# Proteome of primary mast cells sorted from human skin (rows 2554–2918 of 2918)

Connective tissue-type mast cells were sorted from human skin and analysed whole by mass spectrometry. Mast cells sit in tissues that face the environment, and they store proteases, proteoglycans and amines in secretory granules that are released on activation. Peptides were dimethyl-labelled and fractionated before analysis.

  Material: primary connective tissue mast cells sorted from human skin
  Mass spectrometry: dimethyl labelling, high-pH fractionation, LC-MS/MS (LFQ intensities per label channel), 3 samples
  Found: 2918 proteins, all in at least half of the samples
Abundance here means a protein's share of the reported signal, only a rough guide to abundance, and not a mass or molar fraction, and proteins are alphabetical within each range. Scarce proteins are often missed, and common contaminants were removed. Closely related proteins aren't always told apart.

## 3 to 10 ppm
{"gene": "AARSD1", "name": "Alanyl-tRNA editing protein Aarsd1"}
{"gene": "ABCF3", "name": "ATP-binding cassette sub-family F member 3"}
{"gene": "ABR", "name": "Active breakpoint cluster region-related protein"}
{"gene": "ACSF3", "name": "Malonate--CoA ligase ACSF3, mitochondrial"}
{"gene": "ACYP1", "name": "Acylphosphatase-1"}
{"gene": "AGPAT1", "name": "1-acyl-sn-glycerol-3-phosphate acyltransferase alpha"}
{"gene": "ALCAM", "name": "CD166 antigen"}
{"gene": "ALDH7A1", "name": "Alpha-aminoadipic semialdehyde dehydrogenase"}
{"gene": "ALG11", "name": "GDP-Man:Man(3)GlcNAc(2)-PP-Dol alpha-1,2-mannosyltransferase"}
{"gene": "ALS2", "name": "Alsin"}
{"gene": "ANO6", "name": "Anoctamin-6"}
{"gene": "ARFGAP2", "name": "ADP-ribosylation factor GTPase-activating protein 2"}
{"gene": "ARHGEF7", "name": "Rho guanine nucleotide exchange factor 7"}
{"gene": "ARMC8", "name": "Armadillo repeat-containing protein 8"}
{"gene": "ARMCX3", "name": "Armadillo repeat-containing X-linked protein 3"}
{"gene": "ARMH3", "name": "Armadillo-like helical domain-containing protein 3"}
{"gene": "ASRGL1", "name": "Isoaspartyl peptidase/L-asparaginase"}
{"gene": "ATAD1", "name": "Outer mitochondrial transmembrane helix translocase"}
{"gene": "ATP6V0A2", "name": "V-type proton ATPase 116 kDa subunit a 2"}
{"gene": "BABAM2", "name": "BRISC and BRCA1-A complex member 2"}
{"gene": "BCLAF1", "name": "Bcl-2-associated transcription factor 1"}
{"gene": "BCS1L", "name": "Mitochondrial chaperone BCS1"}
{"gene": "BET1L", "name": "BET1-like protein"}
{"gene": "CACNA2D2", "name": "Voltage-dependent calcium channel subunit alpha-2/delta-2"}
{"gene": "CALU", "name": "Calumenin"}
{"gene": "CASTOR1/TBC1D10A", "name": "Cytosolic arginine sensor for mTORC1 subunit 1"}
{"gene": "CCDC88B", "name": "Coiled-coil domain-containing protein 88B"}
{"gene": "CDC27", "name": "Cell division cycle protein 27 homolog"}
{"gene": "CHID1", "name": "Chitinase domain-containing protein 1"}
{"gene": "CHMP4B", "name": "Charged multivesicular body protein 4b"}
{"gene": "CLPB", "name": "Mitochondrial disaggregase"}
{"gene": "CLPTM1", "name": "Putative lipid scramblase CLPTM1"}
{"gene": "COMMD2", "name": "COMM domain-containing protein 2"}
{"gene": "COMMD8", "name": "COMM domain-containing protein 8"}
{"gene": "CROCC", "name": "Rootletin"}
{"gene": "CSTF1", "name": "Cleavage stimulation factor subunit 1"}
{"gene": "CYRIA", "name": "CYFIP-related Rac1 interactor A"}
{"gene": "DCTN5", "name": "Dynactin subunit 5"}
{"gene": "DDX24", "name": "ATP-dependent RNA helicase DDX24"}
{"gene": "DNAJC19", "name": "Mitochondrial import inner membrane translocase subunit TIM14"}
{"gene": "EDC4", "name": "Enhancer of mRNA-decapping protein 4"}
{"gene": "EEF2K", "name": "Eukaryotic elongation factor 2 kinase"}
{"gene": "EHBP1L1", "name": "EH domain-binding protein 1-like protein 1"}
{"gene": "EIF5B", "name": "Eukaryotic translation initiation factor 5B"}
{"gene": "EIPR1", "name": "EARP and GARP complex-interacting protein 1"}
{"gene": "EMC7", "name": "Endoplasmic reticulum membrane protein complex subunit 7"}
{"gene": "EMC8", "name": "ER membrane protein complex subunit 8"}
{"gene": "EP300", "name": "Histone acetyltransferase p300"}
{"gene": "ERAP2", "name": "Endoplasmic reticulum aminopeptidase 2"}
{"gene": "EXOSC7", "name": "Exosome complex component RRP42"}
{"gene": "EXOSC9", "name": "Exosome complex component RRP45"}
{"gene": "FHL3", "name": "Four and a half LIM domains protein 3"}
{"gene": "FLYWCH2", "name": "FLYWCH family member 2"}
{"gene": "FRYL", "name": "Protein furry homolog-like"}
{"gene": "GAK", "name": "Cyclin-G-associated kinase"}
{"gene": "GALE", "name": "UDP-glucose 4-epimerase"}
{"gene": "GAPVD1", "name": "GTPase-activating protein and VPS9 domain-containing protein 1"}
{"gene": "GATAD2A", "name": "Transcriptional repressor p66-alpha"}
{"gene": "GCDH", "name": "Glutaryl-CoA dehydrogenase, mitochondrial"}
{"gene": "GCSH", "name": "Glycine cleavage system H protein, mitochondrial"}
{"gene": "GFER", "name": "FAD-linked sulfhydryl oxidase ALR"}
{"gene": "GGA1", "name": "ADP-ribosylation factor-binding protein GGA1"}
{"gene": "GK/GK3", "name": "Glycerol kinase"}
{"gene": "GLRX5", "name": "Glutaredoxin-related protein 5, mitochondrial"}
{"gene": "GMEB1/GMEB2", "name": "Glucocorticoid modulatory element-binding protein 1"}
{"gene": "GNG10/DNAJC25", "name": "Guanine nucleotide-binding protein G(I)/G(S)/G(O) subunit gamma-10"}
{"gene": "GOLM2", "name": "Protein GOLM2"}
{"gene": "GOLPH3", "name": "Golgi phosphoprotein 3"}
{"gene": "GON7", "name": "EKC/KEOPS complex subunit GON7"}
{"gene": "GTF2F2", "name": "General transcription factor IIF subunit 2"}
{"gene": "HAT1", "name": "Histone acetyltransferase type B catalytic subunit"}
{"gene": "HBS1L", "name": "HBS1-like protein"}
{"gene": "HDGFL2", "name": "Hepatoma-derived growth factor-related protein 2"}
{"gene": "HLA-DRA", "name": "HLA class II histocompatibility antigen, DR alpha chain"}
{"gene": "HSBP1", "name": "Heat shock factor-binding protein 1"}
{"gene": "IFIT5", "name": "Interferon-induced protein with tetratricopeptide repeats 5"}
{"gene": "IGHG3", "name": "Immunoglobulin heavy constant gamma 3"}
{"gene": "IGHV3OR16-9", "name": "Immunoglobulin heavy variable 3/OR16-9 (non-functional)"}
{"gene": "IKBKB", "name": "Inhibitor of nuclear factor kappa-B kinase subunit beta"}
{"gene": "INPPL1", "name": "Phosphatidylinositol 3,4,5-trisphosphate 5-phosphatase 2"}
{"gene": "ISCA2", "name": "Iron-sulfur cluster assembly 2 homolog, mitochondrial"}
{"gene": "ISG15", "name": "Ubiquitin-like protein ISG15"}
{"gene": "ITGA6", "name": "Integrin alpha-6"}
{"gene": "ITSN2", "name": "Intersectin-2"}
{"gene": "JPT1", "name": "Jupiter microtubule associated homolog 1"}
{"gene": "KIF2A", "name": "Kinesin-like protein KIF2A"}
{"gene": "LARP1", "name": "La-related protein 1"}
{"gene": "LAS1L", "name": "Ribosomal biogenesis protein LAS1L"}
{"gene": "LRCH1", "name": "Leucine-rich repeat and calponin homology domain-containing protein 1"}
{"gene": "LSM1", "name": "U6 snRNA-associated Sm-like protein LSm1"}
{"gene": "METAP1", "name": "Methionine aminopeptidase 1"}
{"gene": "METTL3", "name": "N(6)-adenosine-methyltransferase catalytic subunit METTL3"}
{"gene": "MIA3", "name": "Transport and Golgi organization protein 1 homolog"}
{"gene": "MIOS", "name": "GATOR2 complex protein MIOS"}
{"gene": "MMTAG2", "name": "Multiple myeloma tumor-associated protein 2"}
{"gene": "MON2", "name": "Protein MON2 homolog"}
{"gene": "MORC3", "name": "MORC family CW-type zinc finger protein 3"}
{"gene": "MRPL1", "name": "Large ribosomal subunit protein uL1m"}
{"gene": "MRPL11", "name": "Large ribosomal subunit protein uL11m"}
{"gene": "MRPL16", "name": "Large ribosomal subunit protein uL16m"}
{"gene": "MRPS9", "name": "Small ribosomal subunit protein uS9m"}
{"gene": "MSH6", "name": "DNA mismatch repair protein Msh6"}
{"gene": "MSI2", "name": "RNA-binding protein Musashi homolog 2"}
{"gene": "MTFR1L", "name": "Mitochondrial fission regulator 1-like"}
{"gene": "MTM1", "name": "Myotubularin"}
{"gene": "MVD", "name": "Diphosphomevalonate decarboxylase"}
{"gene": "MYCBP2", "name": "E3 ubiquitin-protein ligase MYCBP2"}
{"gene": "MYH10", "name": "Myosin-10"}
{"gene": "NAT10", "name": "RNA cytidine acetyltransferase"}
{"gene": "NDUFA12", "name": "NADH dehydrogenase [ubiquinone] 1 alpha subcomplex subunit 12"}
{"gene": "NDUFB5", "name": "NADH dehydrogenase [ubiquinone] 1 beta subcomplex subunit 5, mitochondrial"}
{"gene": "NDUFB7", "name": "NADH dehydrogenase [ubiquinone] 1 beta subcomplex subunit 7"}
{"gene": "NELFCD", "name": "Negative elongation factor C/D"}
{"gene": "NHLRC2", "name": "NHL repeat-containing protein 2"}
{"gene": "NLN", "name": "Neurolysin, mitochondrial"}
{"gene": "OAT", "name": "Ornithine aminotransferase, mitochondrial"}
{"gene": "OGT", "name": "UDP-N-acetylglucosamine--peptide N-acetylglucosaminyltransferase 110 kDa subunit"}
{"gene": "ORMDL1/ORMDL2", "name": "ORM1-like protein 1"}
{"gene": "OXR1", "name": "Oxidation resistance protein 1"}
{"gene": "PARN", "name": "Poly(A)-specific ribonuclease PARN"}
{"gene": "PCIF1", "name": "mRNA (2'-O-methyladenosine-N(6)-)-methyltransferase"}
{"gene": "PELO", "name": "Protein pelota homolog"}
{"gene": "PGM2L1", "name": "Glucose 1,6-bisphosphate synthase"}
{"gene": "PIN4", "name": "Peptidyl-prolyl cis-trans isomerase NIMA-interacting 4"}
{"gene": "PLXND1", "name": "Plexin-D1"}
{"gene": "PNKD", "name": "Probable thioesterase PNKD"}
{"gene": "POLR2E", "name": "DNA-directed RNA polymerases I, II, and III subunit RPABC1"}
{"gene": "POLR2G", "name": "DNA-directed RNA polymerase II subunit RPB7"}
{"gene": "POLR2J3/POLR2J2/POLR2J", "name": "DNA-directed RNA polymerase II subunit RPB11-b2"}
{"gene": "POLR2L", "name": "DNA-directed RNA polymerases I, II, and III subunit RPABC5"}
{"gene": "PPP2R5E", "name": "Serine/threonine-protein phosphatase 2A 56 kDa regulatory subunit epsilon isoform"}
{"gene": "PRPF38A", "name": "Pre-mRNA-splicing factor 38A"}
{"gene": "PRPF4", "name": "U4/U6 small nuclear ribonucleoprotein Prp4"}
{"gene": "PSME3", "name": "Proteasome activator complex subunit 3"}
{"gene": "PXN", "name": "Paxillin"}
{"gene": "PYM1", "name": "Partner of Y14 and mago"}
{"gene": "RABGAP1", "name": "Rab GTPase-activating protein 1"}
{"gene": "RANBP3", "name": "Ran-binding protein 3"}
{"gene": "RBM4/RBM4B", "name": "RNA-binding protein 4"}
{"gene": "RBPJ", "name": "Recombining binding protein suppressor of hairless"}
{"gene": "RBX1", "name": "E3 ubiquitin-protein ligase RBX1"}
{"gene": "RIC8A", "name": "Chaperone Ric-8A"}
{"gene": "RING1", "name": "E3 ubiquitin-protein ligase RING1"}
{"gene": "RIPK1", "name": "Receptor-interacting serine/threonine-protein kinase 1"}
{"gene": "RIPOR1", "name": "Rho family-interacting cell polarization regulator 1"}
{"gene": "RMDN1", "name": "Regulator of microtubule dynamics protein 1"}
{"gene": "RRP12", "name": "RRP12-like protein"}
{"gene": "SCFD2", "name": "Sec1 family domain-containing protein 2"}
{"gene": "SCLY", "name": "Selenocysteine lyase"}
{"gene": "SERINC3", "name": "Serine incorporator 3"}
{"gene": "SERPINH1", "name": "Serpin H1"}
{"gene": "SF3B5", "name": "Splicing factor 3B subunit 5"}
{"gene": "SH3BP1/BARGIN", "name": "SH3 domain-binding protein 1"}
{"gene": "SIPA1", "name": "Signal-induced proliferation-associated protein 1"}
{"gene": "SMAD2", "name": "Mothers against decapentaplegic homolog 2"}
{"gene": "SORT1", "name": "Sortilin"}
{"gene": "SP100", "name": "Nuclear autoantigen Sp-100"}
{"gene": "SPATS2", "name": "Spermatogenesis-associated serine-rich protein 2"}
{"gene": "SRC", "name": "Proto-oncogene tyrosine-protein kinase Src"}
{"gene": "STAT2", "name": "Signal transducer and activator of transcription 2"}
{"gene": "SUPV3L1", "name": "ATP-dependent RNA helicase SUPV3L1, mitochondrial"}
{"gene": "SURF1", "name": "Surfeit locus protein 1"}
{"gene": "SYAP1", "name": "Synapse-associated protein 1"}
{"gene": "SYMPK", "name": "Symplekin"}
{"gene": "SYVN1", "name": "E3 ubiquitin-protein ligase synoviolin"}
{"gene": "SZRD1", "name": "SUZ RNA-binding domain-containing"}
{"gene": "TATDN1", "name": "Deoxyribonuclease TATDN1"}
{"gene": "TBC1D5", "name": "TBC1 domain family member 5"}
{"gene": "TERF2IP", "name": "Telomeric repeat-binding factor 2-interacting protein 1"}
{"gene": "TEX10", "name": "Testis-expressed protein 10"}
{"gene": "TEX264", "name": "Testis-expressed protein 264"}
{"gene": "TGFB1", "name": "Transforming growth factor beta-1 proprotein"}
{"gene": "TIA1", "name": "Cytotoxic granule associated RNA binding protein TIA1"}
{"gene": "TMEM106B", "name": "Transmembrane protein 106B"}
{"gene": "TMUB1", "name": "Transmembrane and ubiquitin-like domain-containing protein 1"}
{"gene": "TMX2", "name": "Thioredoxin-related transmembrane protein 2"}
{"gene": "TOMM40L", "name": "Mitochondrial import receptor subunit TOM40B"}
{"gene": "TOMM6", "name": "Mitochondrial import receptor subunit TOM6 homolog"}
{"gene": "TOR4A", "name": "Torsin-4A"}
{"gene": "TRAM1", "name": "Translocating chain-associated membrane protein 1"}
{"gene": "TSC22D3", "name": "TSC22 domain family protein 3"}
{"gene": "TTN", "name": "Titin"}
{"gene": "TUBG2/TUBG1", "name": "Tubulin gamma-2 chain"}
{"gene": "UBA5", "name": "Ubiquitin-like modifier-activating enzyme 5"}
{"gene": "UBE3A", "name": "Ubiquitin-protein ligase E3A"}
{"gene": "UBE3C", "name": "Ubiquitin-protein ligase E3C"}
{"gene": "UBL4A", "name": "Ubiquitin-like protein 4A"}
{"gene": "UBR7", "name": "Putative E3 ubiquitin-protein ligase UBR7"}
{"gene": "USP48", "name": "Ubiquitin carboxyl-terminal hydrolase 48"}
{"gene": "UTP18", "name": "U3 small nucleolar RNA-associated protein 18 homolog"}
{"gene": "WDFY2", "name": "WD repeat and FYVE domain-containing protein 2"}
{"gene": "WDR77", "name": "Methylosome protein WDR77"}
{"gene": "WIPF1", "name": "WAS/WASL-interacting protein family member 1"}
{"gene": "XAB2", "name": "Pre-mRNA-splicing factor SYF1"}
{"gene": "ZZEF1", "name": "Zinc finger ZZ-type and EF-hand domain-containing protein 1"}

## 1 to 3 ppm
{"gene": "ACAP1", "protein_name": "Arf-GAP with coiled-coil, ANK repeat and PH domain-containing protein 1"}
{"gene": "ACTR1B", "protein_name": "Beta-centractin"}
{"gene": "ADCY7", "protein_name": "Adenylate cyclase type 7"}
{"gene": "AKAP5", "protein_name": "A-kinase anchor protein 5"}
{"gene": "APBB1IP", "protein_name": "Amyloid beta A4 precursor protein-binding family B member 1-interacting protein"}
{"gene": "APOL2", "protein_name": "Apolipoprotein L2"}
{"gene": "ATP2B1", "protein_name": "Plasma membrane calcium-transporting ATPase 1"}
{"gene": "ATXN2L", "protein_name": "Ataxin-2-like protein"}
{"gene": "BAD", "protein_name": "Bcl2-associated agonist of cell death"}
{"gene": "BCKDK", "protein_name": "Branched-chain alpha-ketoacid dehydrogenase kinase"}
{"gene": "BDH1", "protein_name": "D-beta-hydroxybutyrate dehydrogenase, mitochondrial"}
{"gene": "BNIP1", "protein_name": "Vesicle transport protein SEC20"}
{"gene": "BNIP3L/BNIP3", "protein_name": "BCL2/adenovirus E1B 19 kDa protein-interacting protein 3-like"}
{"gene": "BORCS5", "protein_name": "BLOC-1-related complex subunit 5"}
{"gene": "BORCS7", "protein_name": "BLOC-1-related complex subunit 7"}
{"gene": "BRD3", "protein_name": "Bromodomain-containing protein 3"}
{"gene": "BTN3A3", "protein_name": "Butyrophilin subfamily 3 member A3"}
{"gene": "CASP3", "protein_name": "Caspase-3"}
{"gene": "CCNY", "protein_name": "Cyclin-Y"}
{"gene": "CD22", "protein_name": "B-cell receptor CD22"}
{"gene": "CGGBP1", "protein_name": "CGG triplet repeat-binding protein 1"}
{"gene": "CHAMP1", "protein_name": "Chromosome alignment-maintaining phosphoprotein 1"}
{"gene": "CHKB", "protein_name": "Choline/ethanolamine kinase"}
{"gene": "CHTOP", "protein_name": "Chromatin target of PRMT1 protein"}
{"gene": "CIAO2A", "protein_name": "Cytosolic iron-sulfur assembly component 2A"}
{"gene": "CIAPIN1", "protein_name": "Anamorsin"}
{"gene": "CLASP1", "protein_name": "CLIP-associating protein 1"}
{"gene": "CLIC6", "protein_name": "Chloride intracellular channel protein 6"}
{"gene": "CNOT9", "protein_name": "CCR4-NOT transcription complex subunit 9"}
{"gene": "COG5", "protein_name": "Conserved oligomeric Golgi complex subunit 5"}
{"gene": "CPNE8/CPNE5/CPNE9", "protein_name": "Copine-8"}
{"gene": "CRNKL1", "protein_name": "Crooked neck-like protein 1"}
{"gene": "CSNK1A1", "protein_name": "Casein kinase I isoform alpha"}
{"gene": "CTBP2", "protein_name": "C-terminal-binding protein 2"}
{"gene": "CTR9", "protein_name": "RNA polymerase-associated protein CTR9 homolog"}
{"gene": "CYLD", "protein_name": "Ubiquitin carboxyl-terminal hydrolase CYLD"}
{"gene": "DAP3", "protein_name": "Small ribosomal subunit protein mS29"}
{"gene": "DBR1", "protein_name": "Lariat debranching enzyme"}
{"gene": "DDX39A", "protein_name": "ATP-dependent RNA helicase DDX39A"}
{"gene": "DIS3", "protein_name": "Exosome complex exonuclease RRP44"}
{"gene": "DNAJB2", "protein_name": "DnaJ homolog subfamily B member 2"}
{"gene": "EBP", "protein_name": "3-beta-hydroxysteroid-Delta(8),Delta(7)-isomerase"}
{"gene": "EIF2A", "protein_name": "Eukaryotic translation initiation factor 2A"}
{"gene": "EIF2B3", "protein_name": "Translation initiation factor eIF2B subunit gamma"}
{"gene": "ELF1", "protein_name": "ETS-related transcription factor Elf-1"}
{"gene": "ERGIC3", "protein_name": "Endoplasmic reticulum-Golgi intermediate compartment protein 3"}
{"gene": "FAM136A", "protein_name": "Protein FAM136A"}
{"gene": "FARS2", "protein_name": "Phenylalanine--tRNA ligase, mitochondrial"}
{"gene": "FOXK1", "protein_name": "Forkhead box protein K1"}
{"gene": "GABPB1", "protein_name": "GA-binding protein subunit beta-1"}
{"gene": "GBP2", "protein_name": "Guanylate-binding protein 2"}
{"gene": "GC", "protein_name": "Vitamin D-binding protein"}
{"gene": "GIT1", "protein_name": "ARF GTPase-activating protein GIT1"}
{"gene": "GMIP", "protein_name": "GEM-interacting protein"}
{"gene": "GNPDA2", "protein_name": "Glucosamine-6-phosphate deaminase 2"}
{"gene": "GOLGA5", "protein_name": "Golgin subfamily A member 5"}
{"gene": "GPN1", "protein_name": "GPN-loop GTPase 1"}
{"gene": "GSK3A", "protein_name": "Glycogen synthase kinase-3 alpha"}
{"gene": "GTF2B", "protein_name": "Transcription initiation factor IIB"}
{"gene": "GUK1", "protein_name": "Guanylate kinase"}
{"gene": "HARS2", "protein_name": "Histidine--tRNA ligase, mitochondrial"}
{"gene": "IGHM", "protein_name": "Immunoglobulin heavy constant mu"}
{"gene": "IKZF1", "protein_name": "DNA-binding protein Ikaros"}
{"gene": "INPP5K", "protein_name": "Inositol polyphosphate 5-phosphatase K"}
{"gene": "INTS13", "protein_name": "Integrator complex subunit 13"}
{"gene": "ITIH4", "protein_name": "Inter-alpha-trypsin inhibitor heavy chain H4"}
{"gene": "KCTD12", "protein_name": "BTB/POZ domain-containing protein KCTD12"}
{"gene": "LDAH", "protein_name": "Lipid droplet-associated hydrolase"}
{"gene": "LRRC25", "protein_name": "Leucine-rich repeat-containing protein 25"}
{"gene": "LRRC40", "protein_name": "Leucine-rich repeat-containing protein 40"}
{"gene": "MCM3", "protein_name": "DNA replication licensing factor MCM3"}
{"gene": "MFAP1", "protein_name": "Microfibrillar-associated protein 1"}
{"gene": "MRPL39", "protein_name": "Large ribosomal subunit protein mL39"}
{"gene": "MT1X", "protein_name": "Metallothionein-1X"}
{"gene": "MYBBP1A", "protein_name": "Myb-binding protein 1A"}
{"gene": "MYO1E", "protein_name": "Unconventional myosin-Ie"}
{"gene": "NAAA", "protein_name": "N-acylethanolamine-hydrolyzing acid amidase"}
{"gene": "NCOA5", "protein_name": "Nuclear receptor coactivator 5"}
{"gene": "NDUFS5", "protein_name": "NADH dehydrogenase [ubiquinone] iron-sulfur protein 5"}
{"gene": "NFX1", "protein_name": "Transcriptional repressor NF-X1"}
{"gene": "NKAP/NKAPL", "protein_name": "NF-kappa-B-activating protein"}
{"gene": "NOL11", "protein_name": "Nucleolar protein 11"}
{"gene": "NOP2", "protein_name": "28S rRNA (cytosine(4447)-C(5))-methyltransferase"}
{"gene": "NUP43", "protein_name": "Nucleoporin Nup43"}
{"gene": "OCIAD1", "protein_name": "OCIA domain-containing protein 1"}
{"gene": "OTULIN", "protein_name": "Ubiquitin thioesterase otulin"}
{"gene": "PAAF1", "protein_name": "Proteasomal ATPase-associated factor 1"}
{"gene": "PCK2", "protein_name": "Phosphoenolpyruvate carboxykinase [GTP], mitochondrial"}
{"gene": "PDCD5", "protein_name": "Programmed cell death protein 5"}
{"gene": "PDLIM2", "protein_name": "PDZ and LIM domain protein 2"}
{"gene": "PDPK2P/PDPK1", "protein_name": "Putative 3-phosphoinositide-dependent protein kinase 2"}
{"gene": "PFAS", "protein_name": "Phosphoribosylformylglycinamidine synthase"}
{"gene": "PHF1", "protein_name": "PHD finger protein 1"}
{"gene": "PHKB", "protein_name": "Phosphorylase b kinase regulatory subunit beta"}
{"gene": "PLCG1", "protein_name": "1-phosphatidylinositol 4,5-bisphosphate phosphodiesterase gamma-1"}
{"gene": "PLEKHA2", "protein_name": "Pleckstrin homology domain-containing family A member 2"}
{"gene": "PMPCA", "protein_name": "Mitochondrial-processing peptidase subunit alpha"}
{"gene": "PMVK", "protein_name": "Phosphomevalonate kinase"}
{"gene": "POFUT1", "protein_name": "GDP-fucose protein O-fucosyltransferase 1"}
{"gene": "POGZ", "protein_name": "Pogo transposable element with ZNF domain"}
{"gene": "POLR1C", "protein_name": "DNA-directed RNA polymerases I and III subunit RPAC1"}
{"gene": "PPIP5K2", "protein_name": "Inositol hexakisphosphate and diphosphoinositol-pentakisphosphate kinase 2"}
{"gene": "PPP4R1", "protein_name": "Serine/threonine-protein phosphatase 4 regulatory subunit 1"}
{"gene": "PPP6R2", "protein_name": "Serine/threonine-protein phosphatase 6 regulatory subunit 2"}
{"gene": "PPWD1", "protein_name": "Peptidylprolyl isomerase domain and WD repeat-containing protein 1"}
{"gene": "PRRC2C", "protein_name": "Protein PRRC2C"}
{"gene": "PTK2", "protein_name": "Focal adhesion kinase 1"}
{"gene": "RANBP10", "protein_name": "Ran-binding protein 10"}
{"gene": "RAPGEF2", "protein_name": "Rap guanine nucleotide exchange factor 2"}
{"gene": "RBM12B", "protein_name": "RNA-binding protein 12B"}
{"gene": "RBM15", "protein_name": "RNA-binding protein 15"}
{"gene": "RNF114", "protein_name": "E3 ubiquitin-protein ligase RNF114"}
{"gene": "RNF170", "protein_name": "E3 ubiquitin-protein ligase RNF170"}
{"gene": "RNF40", "protein_name": "E3 ubiquitin-protein ligase BRE1B"}
{"gene": "RPE", "protein_name": "Ribulose-phosphate 3-epimerase"}
{"gene": "SEL1L", "protein_name": "Protein sel-1 homolog 1"}
{"gene": "SEMA4D", "protein_name": "Semaphorin-4D"}
{"gene": "SH3GL1/SH3GL2", "protein_name": "Endophilin-A2"}
{"gene": "SHTN1", "protein_name": "Shootin-1"}
{"gene": "SLC1A5", "protein_name": "Neutral amino acid transporter B(0)"}
{"gene": "SLC25A22", "protein_name": "Mitochondrial glutamate carrier 1"}
{"gene": "SLC4A1AP", "protein_name": "Kanadaptin"}
{"gene": "SPATA20", "protein_name": "Spermatogenesis-associated protein 20"}
{"gene": "SPTLC2", "protein_name": "Serine palmitoyltransferase 2"}
{"gene": "STXBP1", "protein_name": "Syntaxin-binding protein 1"}
{"gene": "SYNE2", "protein_name": "Nesprin-2"}
{"gene": "TBCE", "protein_name": "Tubulin-specific chaperone E"}
{"gene": "THEM4", "protein_name": "Acyl-coenzyme A thioesterase THEM4"}
{"gene": "THRAP3", "protein_name": "Thyroid hormone receptor-associated protein 3"}
{"gene": "THTPA", "protein_name": "Thiamine-triphosphatase"}
{"gene": "TMA16", "protein_name": "Translation machinery-associated protein 16"}
{"gene": "TRIM24", "protein_name": "Transcription intermediary factor 1-alpha"}
{"gene": "TRIM38", "protein_name": "E3 ubiquitin-protein ligase TRIM38"}
{"gene": "TRIOBP", "protein_name": "TRIO and F-actin-binding protein"}
{"gene": "TRIP10", "protein_name": "Cdc42-interacting protein 4"}
{"gene": "UBE2J1", "protein_name": "Ubiquitin-conjugating enzyme E2 J1"}
{"gene": "UBE2O", "protein_name": "(E3-independent) E2 ubiquitin-conjugating enzyme"}
{"gene": "UBE2V2", "protein_name": "Ubiquitin-conjugating enzyme E2 variant 2"}
{"gene": "UBQLN2", "protein_name": "Ubiquilin-2"}
{"gene": "USP10", "protein_name": "Ubiquitin carboxyl-terminal hydrolase 10"}
{"gene": "USP11", "protein_name": "Ubiquitin carboxyl-terminal hydrolase 11"}
{"gene": "VIRMA", "protein_name": "Protein virilizer homolog"}
{"gene": "VPS33B", "protein_name": "Vacuolar protein sorting-associated protein 33B"}
{"gene": "WAPL", "protein_name": "Wings apart-like protein homolog"}
{"gene": "WDR26", "protein_name": "WD repeat-containing protein 26"}
{"gene": "ZC3H11A", "protein_name": "Zinc finger CCCH domain-containing protein 11A"}
{"gene": "ZEB2", "protein_name": "Zinc finger E-box-binding homeobox 2"}
{"gene": "ZMYND8", "protein_name": "MYND-type zinc finger-containing chromatin reader ZMYND8"}
{"gene": "ZNF512", "protein_name": "Zinc finger protein 512"}
{"gene": "ZPR1", "protein_name": "Zinc finger protein ZPR1"}

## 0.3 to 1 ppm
{"symbol": "AGFG1", "protein": "Arf-GAP domain and FG repeat-containing protein 1"}
{"symbol": "AIDA", "protein": "Axin interactor, dorsalization-associated protein"}
{"symbol": "ARID1A", "protein": "AT-rich interactive domain-containing protein 1A"}
{"symbol": "CCNK", "protein": "Cyclin-K"}
{"symbol": "COG1", "protein": "Conserved oligomeric Golgi complex subunit 1"}
{"symbol": "CPSF4", "protein": "Cleavage and polyadenylation specificity factor subunit 4"}
{"symbol": "CTNNA1", "protein": "Catenin alpha-1"}
{"symbol": "DLG1", "protein": "Disks large homolog 1"}
{"symbol": "GGA2", "protein": "ADP-ribosylation factor-binding protein GGA2"}
{"symbol": "KDM2A", "protein": "Lysine-specific demethylase 2A"}
{"symbol": "NUP153", "protein": "Nuclear pore complex protein Nup153"}
{"symbol": "PMS2", "protein": "Mismatch repair endonuclease PMS2"}
{"symbol": "PPP2R5D", "protein": "Serine/threonine-protein phosphatase 2A 56 kDa regulatory subunit delta isoform"}
{"symbol": "RBM10", "protein": "RNA-binding protein 10"}
{"symbol": "SHARPIN", "protein": "Sharpin"}
{"symbol": "SMARCC1", "protein": "SWI/SNF complex subunit SMARCC1"}
{"symbol": "TBC1D23", "protein": "TBC1 domain family member 23"}
{"symbol": "TRIM56", "protein": "E3 ubiquitin-protein ligase TRIM56"}
{"symbol": "ZMYND11", "protein": "Zinc finger MYND domain-containing protein 11"}

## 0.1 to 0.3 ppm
{"gene": "AASDHPPT", "description": "L-aminoadipate-semialdehyde dehydrogenase-phosphopantetheinyl transferase"}